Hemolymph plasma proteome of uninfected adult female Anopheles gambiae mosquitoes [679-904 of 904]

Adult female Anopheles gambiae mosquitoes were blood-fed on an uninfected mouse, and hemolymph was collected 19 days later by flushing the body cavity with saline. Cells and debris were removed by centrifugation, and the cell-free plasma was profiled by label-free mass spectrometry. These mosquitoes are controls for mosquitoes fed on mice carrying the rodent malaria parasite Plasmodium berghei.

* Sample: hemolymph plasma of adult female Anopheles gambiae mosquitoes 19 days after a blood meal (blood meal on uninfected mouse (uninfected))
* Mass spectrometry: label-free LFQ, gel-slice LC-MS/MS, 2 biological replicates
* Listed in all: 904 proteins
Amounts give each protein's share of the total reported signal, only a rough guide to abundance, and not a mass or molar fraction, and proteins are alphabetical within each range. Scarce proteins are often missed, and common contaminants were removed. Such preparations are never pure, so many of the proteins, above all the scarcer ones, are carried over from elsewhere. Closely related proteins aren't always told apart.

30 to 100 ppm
Gene	Accession	Protein
AGAP000287	transcript=AGAP000287-RA	prostaglandin reductase 1, gene
AGAP000313	transcript=AGAP000313-RA	alanine-glyoxylate aminotransferase 2-like
AGAP000320	transcript=AGAP000320-RB	dynein intermediate chain, cytosolic
AGAP000321	transcript=AGAP000321-RB	unspecified product
AGAP000396	transcript=AGAP000396-RA	thioredoxin peroxidase 1
AGAP000416	transcript=AGAP000416-RC	hydroxyacylglutathione hydrolase
AGAP000541	transcript=AGAP000541-RA	40S ribosomal protein S15a
AGAP000551	transcript=AGAP000551-RA	2-oxoglutarate dehydrogenase E1 component DHKTD1
AGAP000561	transcript=AGAP000561-RA	kinesin family member 5
AGAP000659	transcript=AGAP000659.R358	unspecified product
AGAP000739	transcript=AGAP000739-RA	40S ribosomal protein S10
AGAP000749	transcript=AGAP000749-RA	Muscular protein 20
AGAP000776	transcript=AGAP000776-RA	myosin VI
AGAP000885	transcript=AGAP000885-RA	aminopeptidase N
AGAP000947	transcript=AGAP000947-RA	glutathione S-transferase unclassified 1
AGAP001082	transcript=AGAP001082-RA	saposin
AGAP001157	transcript=AGAP001157-RA	UBR-type domain-containing protein
AGAP001267	transcript=AGAP001267-RA	Adaptor-related protein complex 2, beta 1 subunit
AGAP001273	transcript=AGAP001273-RA	karyopherin (importin) alpha 4
AGAP001313	transcript=AGAP001313-RA	Muscular protein 20
AGAP001315	transcript=AGAP001315-RE	unspecified product
AGAP001376	transcript=AGAP001376-RA	serine protease inhibitor (serpin) 17
AGAP001381	transcript=AGAP001381-RA	laminin, beta 1
AGAP001399	transcript=AGAP001399-RA	Coatomer subunit beta
AGAP001589	transcript=AGAP001589-RA	Methylthioribose-1-phosphate isomerase
AGAP001681	transcript=AGAP001681-RA	ubiquitin conjugation factor E4 A
AGAP001943	transcript=AGAP001943-RA	unspecified product
AGAP001973	transcript=AGAP001973-RA	26S proteasome alpha 7 subunit
AGAP002182	transcript=AGAP002182-RA	ATP-binding cassette transporter (ABC transporter) family E member 1
AGAP002346	transcript=AGAP002346-RA	40S ribosomal protein S14b
AGAP002350	transcript=AGAP002350-RB	troponin T, fast skeletal muscle
AGAP002472	transcript=AGAP002472-RA	DNA damage-binding protein 1
AGAP002521	transcript=AGAP002521-RB	hydroxybutyrate dehydrogenase
AGAP002594	transcript=AGAP002594-RA	apolipoprotein D
AGAP002597	transcript=AGAP002597-RA	proteasome activator subunit 4
AGAP002627	transcript=AGAP002627-RA	S-formylglutathione hydrolase
AGAP002857	transcript=AGAP002857-RB	unspecified product
AGAP002915	transcript=AGAP002915-RA	P/Homo B domain-containing protein
AGAP002982	transcript=AGAP002982-RA	E3 SUMO-protein ligase RanBP2
AGAP003164	transcript=AGAP003164-RA	unspecified product
AGAP003758	transcript=AGAP003758-RA	unspecified product
AGAP003987	transcript=AGAP003987-RA	complement component 1 Q subcomponent-binding protein, mitochondrial
AGAP004097	transcript=AGAP004097-RA	3-hydroxyisobutyryl-CoA hydrolase, mitochondrial
AGAP004263	transcript=AGAP004263-RA	takeout 1
AGAP004440	transcript=AGAP004440-RA	spectrin beta
AGAP004487	transcript=AGAP004487-RA	SNX5 protein
AGAP004758	transcript=AGAP004758-RB	26S proteasome 26S non-ATPase subunit N13
AGAP004812	transcript=AGAP004812-RA	unspecified product
AGAP004817	transcript=AGAP004817-RB	protein lingerer
AGAP004824	transcript=AGAP004824-RA	translation initiation factor 5B
AGAP005082	transcript=AGAP005082-RA	vacuolar protein sorting 13
AGAP005209	transcript=AGAP005209-RA	Uridine kinase
AGAP005291	transcript=AGAP005291-RA	HTH La-type RNA-binding domain-containing protein
AGAP005544	transcript=AGAP005544-RA	amyloid beta precursor protein binding protein 1
AGAP005563	transcript=AGAP005563-RB	facilitated trehalose transporter Tret1
AGAP005723	transcript=AGAP005723-RA	adenine phosphoribosyltransferase
AGAP005845	transcript=AGAP005845-RA	V-type H+-transporting ATPase subunit C
AGAP005910	transcript=AGAP005910-RB	autophagy related gene
AGAP005947	transcript=AGAP005947-RA	40S ribosomal protein S13
AGAP006088	transcript=AGAP006088-RA	unspecified product
AGAP006097	transcript=AGAP006097-RA	target of Myb-like protein 2
AGAP006227	transcript=AGAP006227-RA	alpha esterase
AGAP006686	transcript=AGAP006686-RA	spectrin alpha
AGAP006723	transcript=AGAP006723-RA	carboxylesterase
AGAP006909	transcript=AGAP006909-RA	serine protease inhibitor (serpin) 1
AGAP007203	transcript=AGAP007203-RA	DE-cadherin
AGAP007215	transcript=AGAP007215-RA	phosphoacetylglucosamine mutase
AGAP007299	transcript=AGAP007299-RA	unspecified product
AGAP007393	transcript=AGAP007393-RC	protein disulfide isomerase family A, member 3
AGAP007531	transcript=AGAP007531-RA	2-oxoisovalerate dehydrogenase E1 component, beta subunit
AGAP007532	transcript=AGAP007532-RA	vinculin
AGAP007629	transcript=AGAP007629-RB	laminin gamma 1
AGAP007963	transcript=AGAP007963-RA	Sarcoplasmic calcium-binding protein
AGAP008439	transcript=AGAP008439-RA	unspecified product
AGAP008584	transcript=AGAP008584-RA	lysosomal alpha-mannosidase
AGAP008637	transcript=AGAP008637-RA	autophagy related gene
AGAP008908	transcript=AGAP008908-RA	actin-related protein 2/3 complex subunit 1A
AGAP009039	transcript=AGAP009039-RA	glucose-6-phosphate 1-epimerase
AGAP009056	transcript=AGAP009056-RA	CHK domain-containing protein
AGAP009145	transcript=AGAP009145-RA	unspecified product
AGAP009161	transcript=AGAP009161-RA	deoxyribose-phosphate aldolase
AGAP009210	transcript=AGAP009210-RC	unspecified product
AGAP009433	transcript=AGAP009433-RA	arylformamidase
AGAP009624	transcript=AGAP009624-RA	CTP synthase
AGAP009685	transcript=AGAP009685-RA	aspartate aminotransferase, mitochondrial
AGAP009809	transcript=AGAP009809-RA	Sulfotransfer_1 domain-containing protein
AGAP009841	transcript=AGAP009841-RA	unspecified product
AGAP010011	transcript=AGAP010011-RA	Protein MEMO1
AGAP010065	transcript=AGAP010065-RA	60S ribosomal protein L12
AGAP010251	transcript=AGAP010251-RA	coatomer protein complex, subunit alpha (xenin)
AGAP010252	transcript=AGAP010252-RA	60S ribosomal protein L23
AGAP010298	transcript=AGAP010298-RA	V-type H+-transporting ATPase subunit D
AGAP010429	transcript=AGAP010429-RA	succinate dehydrogenase (ubiquinone) flavoprotein subunit
AGAP010463	transcript=AGAP010463-RA	myo-inositol-1(or 4)-monophosphatase
AGAP010681	transcript=AGAP010681-RA	5-nucleotidase
AGAP010712	transcript=AGAP010712-RA	scavenger mRNA-decapping enzyme DcpS
AGAP010718	transcript=AGAP010718-RA	20S proteasome subunit beta 5
AGAP010719	transcript=AGAP010719-RA	unspecified product
AGAP010935	transcript=AGAP010935-RA	porphobilinogen synthase
AGAP011061	transcript=AGAP011061-RA	phosphotriesterase-related protein
AGAP011156	transcript=AGAP011156-RA	importin 9
AGAP011223	transcript=AGAP011223-RA	Fibrinogen C-terminal domain-containing protein
AGAP011360	transcript=AGAP011360-RA	Arrestin kurtz-like
AGAP011509	transcript=AGAP011509-RA	carboxylesterase
AGAP011685	transcript=AGAP011685-RA	unspecified product
AGAP011849	transcript=AGAP011849-RA	platelet-activating factor acetylhydrolase IB subunit alpha
AGAP012053	transcript=AGAP012053-RB	alpha,alpha-trehalase
AGAP012068	transcript=AGAP012068-RB	calpain, invertebrate
AGAP012103	transcript=AGAP012103-RB	Insulin-like growth factor 2 mRNA-binding protein 2
AGAP012401	transcript=AGAP012401-RA	Aamy domain-containing protein
AGAP012801	transcript=AGAP012801-RA	unspecified product
AGAP012802	transcript=AGAP012802-RA	unspecified product
AGAP012991	transcript=AGAP012991.R688	Fascin
AGAP013117	transcript=AGAP013117-RA	unspecified product
AGAP013338	transcript=AGAP013338-RA	unspecified product
AGAP013758	transcript=AGAP013758-RA	xanthine dehydrogenase
AGAP028028	transcript=AGAP028028-RA	Leucine-rich immune protein (TM)
AGAP028093	transcript=AGAP028093-RA	MIF4G domain-containing protein
AGAP028133	transcript=AGAP028133-RA	unspecified product
AGAP028138	transcript=AGAP028138-RA	unspecified product
AGAP028157	transcript=AGAP028157-RA	ML domain-containing protein
AGAP028617	transcript=AGAP028617-RA	Sortilin-related receptor
AGAP029185	transcript=AGAP029185-RA	unspecified product
AGAP029292	transcript=AGAP029292-RA	unspecified product
AGAP029574	transcript=AGAP029574-RA	unspecified product
AGAP029751	transcript=AGAP029751-RA	argonaute 2
AGAP029916	transcript=AGAP029916-RA	unspecified product

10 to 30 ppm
Gene name	Accession	Name
AGAP000129	transcript=AGAP000129-RA	Aminopeptidase
AGAP000167	transcript=AGAP000167-RA	Lipid storage droplets surface-binding protein 2
AGAP000249	transcript=AGAP000249-RA	mannosyl-glycoprotein endo-beta-N-acetylglucosaminidase
AGAP000322	transcript=AGAP000322-RA	Adaptin ear-binding coat-associated protein 1
AGAP000378	transcript=AGAP000378-RA	programmed cell death protein 4
AGAP000414	transcript=AGAP000414-RA	prostaglandin reductase 1
AGAP000723	transcript=AGAP000723-RA	cytoplasmic dynein 1 light intermediate chain 2
AGAP000792	transcript=AGAP000792-RA	Adenosylhomocysteinase
AGAP000954	transcript=AGAP000954-RD	phosphoribosyl pyrophosphate synthetase-associated protein 2
AGAP000985	transcript=AGAP000985-RA	ARP2 actin-related protein 2 homolog
AGAP001306	transcript=AGAP001306-RA	actin related protein 2/3 complex, subunit 4
AGAP001375	transcript=AGAP001375.R87	serine protease inhibitor (serpin) 12
AGAP001697	transcript=AGAP001697-RB	20S proteasome subunit beta 3
AGAP001713	transcript=AGAP001713-RD	stearoyl-CoA desaturase (delta-9 desaturase)
AGAP001719	transcript=AGAP001719-RA	unspecified product
AGAP001979	transcript=AGAP001979-RA	Class A Scavenger Receptor (SRCR domain) with Serine Protease domain.
AGAP002358	transcript=AGAP002358-RC	ADP,ATP carrier protein 2
AGAP002374	transcript=AGAP002374-RA	heterogeneous nuclear ribonucleoprotein A1/A3
AGAP002401	transcript=AGAP002401-RA	V-type H+-transporting ATPase subunit E
AGAP002408	transcript=AGAP002408-RA	unspecified product
AGAP002525	transcript=AGAP002525-RA	eukaryotic translation initiation factor 2A
AGAP002653	transcript=AGAP002653-RA	phenylalanyl-tRNA synthetase alpha chain
AGAP002680	transcript=AGAP002680-RA	serologically defined colon cancer antigen 1
AGAP002736	transcript=AGAP002736-RA	unspecified product
AGAP002802	transcript=AGAP002802-RB	neural cell adhesion molecule
AGAP003219	transcript=AGAP003219-RA	unspecified product
AGAP003228	transcript=AGAP003228-RA	histone acetyltransferase type B subunit 2
AGAP003315	transcript=AGAP003315-RA	tryptophanyl-tRNA synthetase
AGAP003331	transcript=AGAP003331-RB	Enolase-phosphatase E1
AGAP003688	transcript=AGAP003688-RA	threonine aldolase
AGAP003689	transcript=AGAP003689-RA	CLIP-domain serine protease
AGAP003730	transcript=AGAP003730-RA	neutral ceramidase
AGAP003766	transcript=AGAP003766-RA	unspecified product
AGAP003893	transcript=AGAP003893-RE	C-terminal-binding protein
AGAP004349	transcript=AGAP004349-RA	unspecified product
AGAP004395	transcript=AGAP004395-RA	nucleophosmin 3
AGAP004459	transcript=AGAP004459-RB	ubiquitin-like 1-activating enzyme E1 A
AGAP004528	transcript=AGAP004528-RA	unspecified product
AGAP004549	transcript=AGAP004549-RC	Protein yellow
AGAP004887	transcript=AGAP004887-RA	40S ribosomal protein S17
AGAP004933	transcript=AGAP004933-RA	ankyrin repeat and MYND domain-containing protein 2
AGAP004960	transcript=AGAP004960-RA	26S proteasome alpha 3 subunit
AGAP005102	transcript=AGAP005102-RA	autophagy related gene
AGAP005393	transcript=AGAP005393-RA	Ras-related protein Rab-2A
AGAP005460	transcript=AGAP005460-RA	phosphopantetheine adenylyltransferase / dephospho-CoA kinase
AGAP006226	transcript=AGAP006226-RA	unspecified product
AGAP006452	transcript=AGAP006452-RB	unspecified product
AGAP006616	transcript=AGAP006616-RA	Presequence protease, mitochondrial
AGAP006761	transcript=AGAP006761-RA	3-glucan binding protein
AGAP006766	transcript=AGAP006766-RA	nascent polypeptide-associated complex subunit alpha
AGAP007131	transcript=AGAP007131-RA	AP-2 complex subunit mu-1
AGAP007285	transcript=AGAP007285-RA	alpha-L-fucosidase
AGAP007421	transcript=AGAP007421-RA	unspecified product
AGAP007786	transcript=AGAP007786-RA	isocitrate dehydrogenase (NAD+)
AGAP008329	transcript=AGAP008329-RC	40S ribosomal protein S5
AGAP008547	transcript=AGAP008547-RA	Glyco_hydro_65m domain-containing protein
AGAP008768	transcript=AGAP008768-RA	Leucine carboxyl methyltransferase 1 protein
AGAP008837	transcript=AGAP008837-RA	20S proteasome subunit beta 4
AGAP009012	transcript=AGAP009012-RA	ubiquitin-like modifier-activating enzyme 5
AGAP009023	transcript=AGAP009023-RA	cytosolic Fe-S cluster assembly factor AGAP009023
AGAP009154	transcript=AGAP009154-RA	actin-related protein 2/3 complex subunit 2
AGAP009197	transcript=AGAP009197-RA	glutathione S-transferase epsilon class 3
AGAP009291	transcript=AGAP009291-RA	Coatomer subunit gamma
AGAP009380	transcript=AGAP009380-RA	cellular retinaldehyde-binding protein
AGAP009538	transcript=AGAP009538-RA	AP-2 complex subunit alpha
AGAP009551	transcript=AGAP009551.R416	sulfotransferase (Sult)
AGAP009833	transcript=AGAP009833-RA	voltage-dependent anion-selective channel protein 2
AGAP009839	transcript=AGAP009839-RA	Phosphatase 1 regulatory subunit 7
AGAP009861	transcript=AGAP009861-RA	Profilin protein
AGAP009921	transcript=AGAP009921-RB	importin subunit beta-1
AGAP010188	transcript=AGAP010188-RA	stress-induced-phosphoprotein 1
AGAP010253	transcript=AGAP010253-RA	26S proteasome alpha 6 subunit
AGAP010610	transcript=AGAP010610-RA	NHLRC2 protein
AGAP010866	transcript=AGAP010866-RA	6-phosphogluconolactonase
AGAP010893	transcript=AGAP010893-RA	oxysterol-binding protein 1
AGAP011316	transcript=AGAP011316-RA	sentrin-specific protease 8
AGAP011319	transcript=AGAP011319-RA	Pacifastin-related peptide
AGAP011472	transcript=AGAP011472-RA	Leucine-rich repeat-containing protein 47
AGAP011503	transcript=AGAP011503-RA	unspecified product
AGAP011582	transcript=AGAP011582-RA	autophagy related gene
AGAP011613	transcript=AGAP011613-RA	DBH-like monooxygenase protein 1
AGAP012045	transcript=AGAP012045-RA	ATP-dependent RNA helicase DDX5/DBP2
AGAP012148	transcript=AGAP012148-RA	mitogen-activated protein kinase
AGAP012537	transcript=AGAP012537-RA	unspecified product
AGAP012647	transcript=AGAP012647-RA	sulfotransferase
AGAP012732	transcript=AGAP012732-RA	unspecified product
AGAP028120	transcript=AGAP028120-RA	D7 long form salivary protein
AGAP029660	transcript=AGAP029660-RA	odorant-binding protein 38
AGAP029783	transcript=AGAP029783-RA	sulfotransferase
AGAP029784	transcript=AGAP029784-RA	sulfotransferase
AGAP029903	transcript=AGAP029903-RA	unspecified product

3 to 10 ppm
Gene name	Accession	Protein
AGAP003233	transcript=AGAP003233-RA	unspecified product
AGAP004483	transcript=AGAP004483-RA	Lethal giant larvae
AGAP004765	transcript=AGAP004765-RA	ATP-dependent RNA helicase DDX1
AGAP006907	transcript=AGAP006907-RA	Cat eye syndrome chromosome region, candidate 1a
AGAP008054	transcript=AGAP008054-RD	sensory appendage protein 3
AGAP009929	transcript=AGAP009929-RB	exportin-1
AGAP010766	transcript=AGAP010766-RA	unspecified product
AGAP011137	transcript=AGAP011137-RA	Thiomorpholine-carboxylate dehydrogenase